Title: PFDN4, Prefoldin subunit 4 in Macaca fascicularis

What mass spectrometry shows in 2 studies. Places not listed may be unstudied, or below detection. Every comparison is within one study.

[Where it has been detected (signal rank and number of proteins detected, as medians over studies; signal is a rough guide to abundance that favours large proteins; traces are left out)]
spinal cord; rank 1800 of 5200 (1 study)
cerebral cortex; rank 2000 of 5300 (1 study)

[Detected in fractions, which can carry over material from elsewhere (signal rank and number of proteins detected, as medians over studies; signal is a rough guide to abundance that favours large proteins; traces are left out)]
cerebral cortex, synaptosomes; rank 1600 of 7900 (1 study)